# Homo sapiens MSL2 E3 ubiquitin-protein ligase MSL2

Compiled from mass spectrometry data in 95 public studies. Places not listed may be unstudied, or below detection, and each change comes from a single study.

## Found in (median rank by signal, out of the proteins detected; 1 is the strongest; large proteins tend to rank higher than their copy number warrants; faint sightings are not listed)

- NCI-H660 cells; #3900 of 9500 (1 study)
- medulloblastoma; #3700 of 8200 (1 study)
- medulloblastoma tumor; #3700 of 8300 (1 study)
- MOLT-4 cells; #3200 of 5600 (2 studies, 3100 to 3200)
- Huh7 cells; #4400 of 11000 (1 study)
- HEK293 Flp-In cells; #3900 of 8400 (1 study)
- D283 Med cells; #4200 of 9600 (1 study)
- 1321N1 cells; #4600 of 11000 (1 study)
- Jurkat cells; #4000 of 7700 (5 studies, 3500 to 5800)
- OCI-Ly1 cells; #4400 of 7900 (1 study)
- induced neurons; #4400 of 7800 (2 studies, 2700 to 6200)
- NCI-H929 cells; #4700 of 8500 (1 study)
- CD4+ T cells; #4500 of 7700 (2 studies, 4200 to 4800)
- LS180 cells; #5400 of 11000 (1 study)
- JJN-3 cells; #4900 of 8400 (1 study)
- cervical squamous cell carcinoma cells; #4300 of 6300 (1 study)
- THP-1 cells; #4300 of 6300 (4 studies, 2700 to 4600)
- A375 cells; #4800 of 8000 (3 studies, 3000 to 6000)
- KCNR cells; #5100 of 8700 (1 study)
- T-ALL cells; #4700 of 7500 (1 study)
- Mast97 cells; #5100 of 8700 (1 study)
- SEM cells; #5000 of 8100 (1 study)
- MAST109 cells; #5200 of 8700 (1 study)
- SUM159PT cells; #4500 of 6400 (1 study)
- MV4-11 cells; #5200 of 8400 (2 studies, 4500 to 5800)
- CD34+ hematopoietic stem/progenitor cells; #4700 of 7000 (1 study)
- HCT116 cells; #5300 of 8700 (4 studies, 4200 to 6000)
- leukemic stem/progenitor cells; #5100 of 7800 (1 study)
- induced pluripotent stem cells; #5100 of 7800 (3 studies, 4900 to 5400)
- HT-1080 cells; #5200 of 8200 (1 study)
- HAP1 cells; #5500 of 9000 (2 studies, 5400 to 5600)
- iPSC-derived cardiomyocytes; #6100 of 11000 (1 study)
- mobilized peripheral blood CD34+ cells; #5300 of 8300 (1 study)
- NALM-6 cells; #5200 of 8100 (1 study)
- SK-MEL-28 cells; #6100 of 11000 (1 study)
- MCF-7 cells; #5300 of 8200 (2 studies, 4600 to 5900)
- fibroblasts; #5200 of 7600 (1 study)
- HEK293 cells; #5700 of 9000 (3 studies, 3200 to 6400)
- BT-20 cells; #5500 of 8100 (1 study)
- MM.1S cells; #5700 of 8300 (1 study)
- LNCaP cells; #5900 of 8800 (1 study)
- iPSC-derived neural cells; #5700 of 8300 (1 study)
- SH-SY5Y cells; #6100 of 9400 (4 studies, 5100 to 6500)
- HEK293T cells; #5800 of 8500 (3 studies, 2300 to 6800)
- KYSE-270 cells; #5800 of 8300 (1 study)
- Merkel cell carcinoma xenograft tumor (Homo sapiens with Mus musculus); #6600 of 11000 (1 study)
- PSN1 cells; #6100 of 8900 (1 study)
- MDA-MB-468 cells; #6900 of 11000 (1 study)
- embryoid bodies; #6600 of 9500 (1 study)

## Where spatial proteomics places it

- nucleus; NCI-H1568 cells, NCI-H2009 cells, NCI-H727 cells, HEK293 cells, iNeurons
- high-density nucleosol, including ribosome; HCC827 cells, MCF7 cells, NCI-H322 cells, U251 cells

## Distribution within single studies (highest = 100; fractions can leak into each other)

- fractions of neural stem cells: nucleus 100, whole 15, cytosol 6

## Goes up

- iPSC 201B7 vs parental dermal fibroblasts, in human induced pluripotent stem cells 201B7 vs human dermal fibroblasts HDF1388 in culture: 4.6x (n=3)
- day 7 of differentiation vs day 0 iPSCs, in human Ff-I01 iPSCs differentiated into hepatocyte-like cells in 2D culture: 1.6x (n=3)
- day 9 of differentiation vs day 0 iPSCs, in human Ff-I01 iPSCs differentiated into hepatocyte-like cells in 2D culture: 1.6x (n=3)
- day 11 of differentiation vs day 0 iPSCs, in human Ff-I01 iPSCs differentiated into hepatocyte-like cells in 2D culture: 1.7x (n=3)
- large cell neuroendocrine carcinoma vs adenocarcinoma, in early-stage non-small cell lung cancer tumours: 1.5x (n=10)
- day 3 vs day 0 of neuronal induction, 3D culture, in human ReNcell neural stem cells differentiated into neurons: 2.3x (n=2)
- day 8 vs day 0 of neuronal induction, 3D culture, in human ReNcell neural stem cells differentiated into neurons: 2.4x (n=2)
- day 18 vs day 0 of neuronal induction, 3D culture, in human ReNcell neural stem cells differentiated into neurons: 2.9x (n=2)
- differentiated vs undifferentiated, wild type, in human SH-SY5Y neuroblastoma cells: 2.8x (n=3)
- MPP8 knockout vs non-targeting control, in human SK-N-BE2 neuroblastoma cells expressing Cas9: 1.6x (n=3)

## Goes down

- gemcitabine (20 nM, 24 h) vs untreated, in human A375 melanoma cells: 1.6x (n=3)
- BRAF-inhibitor-resistant A375R vs parental A375, both DMSO-treated, in BRAF-inhibitor-resistant human A375R melanoma cells selected with PLX4032 vs human A375 melanoma cells: 1.5x (n=4)
- EBV infection (2 days) vs uninfected, in primary B cells isolated from human peripheral blood and cultured: 1.4x (n=3)
- EBV infection (4 days) vs uninfected, in primary B cells isolated from human peripheral blood and cultured: 1.6x (n=3)
- EBV infection (7 days) vs uninfected, in primary B cells isolated from human peripheral blood and cultured: 1.7x (n=3)
- EBV infection (14 days) vs uninfected, in primary B cells isolated from human peripheral blood and cultured: 1.6x (n=3)
- covalent PIN1 inhibitor CL41 vs DMSO, in cultured human cells: 1.6x (n=2)
- 5 µM FRB44 vs untreated, in patient-derived GNS166 glioma stem cells cultured as adherent neural stem cell cultures: 1.9x (n=4)
- 5 µM FRB56 vs untreated, in patient-derived GNS166 glioma stem cells cultured as adherent neural stem cell cultures: 1.9x (n=4)
- 14 days on 3D PDMS scaffolds vs day 0, in CD34-positive hematopoietic stem cells from mobilized peripheral blood of healthy donors, expanded in vitro: 2x (n=4)
- venetoclax-azacitidine resistant subline vs parental, in human HL-60 acute myeloid leukemia cells: 1.8x (n=4)
- PHD2 and GSTP1 double knockout vs control, in human HT29 colorectal cancer cells: 1.7x (n=3)
- replicative senescent vs proliferative, both ATP-supplemented, in NP-40-insoluble fraction of human IMR90 lung fibroblasts: quantified only in Proliferative ATP (n=4)
- replicative senescence vs proliferative cells, in human IMR90 lung fibroblasts: 2x (n=4)
- day 17 of differentiation vs day 0, in human induced pluripotent stem cells differentiated into keratinocytes in culture: 1.5x (n=5)
- day 28 of neuronal differentiation vs undifferentiated iPSCs, in human KOLF2.1J iPSCs differentiated into neurons in culture: 1.5x (n=5)
- 10 nM R1881 vs ethanol vehicle, in human LNCaP cells grown in charcoal-stripped serum medium: 2x (n=3)
- E14 (1 µM, 18 h) vs DMSO, in human MM.1S multiple myeloma cells: 2.1x (n=4)
- RMC-7977 (168 h) vs DMSO, in human PANC-1 pancreatic cancer cells: 1.9x (n=3)
- differentiation for 10 days vs undifferentiated, wild type, in human SH-SY5Y neuroblastoma cells: 2.4x (n=3)
- hypoxia vs normoxia, both at pH 6.4, in human SW1222 colorectal cancer cells: 1.6x (n=3)
- etoposide-resistant WERI-ETOR vs parental WERI-RB1, in human WERI-RB1 retinoblastoma cells: 2.1x (n=5)

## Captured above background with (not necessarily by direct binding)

- PLK1-3HA pull-down vs control pull-down, in anti-HA pull-downs from human cultured cells arrested in mitosis with nocodazole and treated with BI-2536: 14x (n=6)
- guanidine-extracted ECM-enriched fraction vs tissue lysis buffer soluble fraction, in engineered vascular tissues (fibrin-based 3D hydrogels) from primary human aortic smooth muscle cells, deglycosylated: 5x (n=7)
- MOF WT pull-down vs empty vector, in anti-HA pull-downs from human HEK293F cells transfected with MOF constructs: quantified only in MOF WT (n=3)
- MOF 3KR pull-down vs empty vector, in anti-HA pull-downs from human HEK293F cells transfected with MOF constructs: quantified only in MOF 3KR (n=3)
- EV RNA-tagged pull-down vs control, 3 h co-incubation, in RNA-binding protein pull-downs from human Jurkat T cells co-incubated with EVs from RBE cells: quantified only in EV RNA 3 h (n=3)
- EV RNA-tagged pull-down vs control, 5 h co-incubation, in RNA-binding protein pull-downs from human Jurkat T cells co-incubated with EVs from RBE cells: quantified only in EV RNA 5 h (n=3)
- EZH2 ProtA-TurboID vs IgG control, after DMSO, in human NCI-H69 small cell lung cancer cells: 3.6x (n=3)
- FLAG-KAT8 pull-down vs parental cells without tag, in anti-FLAG pull-downs from human THP1 cells: 12x (n=4)
- H3K9me3-targeted ProtA-Turbo vs IgG-targeted control, in streptavidin pull-downs after antibody-targeted ProtA-Turbo biotinylation in human U937 cells: quantified only in H3K9me3 targeted (n=3)

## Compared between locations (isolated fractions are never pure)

- nucleus vs cytosol, resting cells, in Homo sapiens CD4+ T cells: 5x higher (n=3)
- nucleus vs whole cell input, in human neural stem cells: 5.9x higher (n=4)
- nucleus vs cytosol, in human neural stem cells: 16x higher (n=4)

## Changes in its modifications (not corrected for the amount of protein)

- S211 phosphorylation (Q9HCI7): 10% serum (10 min) vs untreated, in human ML-1 cells: 22x lower (n=4)
- S211 phosphorylation (Q9HCI7): LB-100 (4 µM, 12 h) vs untreated, in human SW-480 colorectal adenocarcinoma cells: 1.7x lower (n=4)
- S345 phosphorylation (Q9HCI7): 4 days vs 0 min of differentiation, in human pluripotent stem cells differentiating into cerebral organoids: 1.4x higher (n=4)
- S345 phosphorylation (Q9HCI7): 8 days vs 0 min of differentiation, in human pluripotent stem cells differentiating into cerebral organoids: 1.5x higher (n=4)
- S447 phosphorylation (Q9HCI7): MRTX1257 (24 h) vs DMSO, in human NCI-H358 lung cancer cells: 1.9x lower (n=4)
- S447 phosphorylation (Q9HCI7): cisplatin for 24 h vs untreated, V5 control cells, in human OVCAR5 ovarian cancer cells: 2x lower (n=4)
- S447 phosphorylation (Q9HCI7): SCF (8 min) vs untreated, in human skin-derived mast cells cultured from skin: 2.2x higher (n=3)
- S447 phosphorylation (Q9HCI7): SCF (30 min) vs untreated, in human skin-derived mast cells cultured from skin: 2.4x higher (n=3)
- S447 phosphorylation (Q9HCI7): SCF (8 min) vs untreated, in human skin-derived mast cells cultured from foreskin tissue: 2.2x higher (n=3)
- S447 phosphorylation (Q9HCI7): SCF (30 min) vs untreated, in human skin-derived mast cells cultured from foreskin tissue: 2.4x higher (n=3)
- S566 phosphorylation (Q9HCI7): 10% serum (10 min) vs untreated, in human HaCaT cells: 4.8x higher (n=4)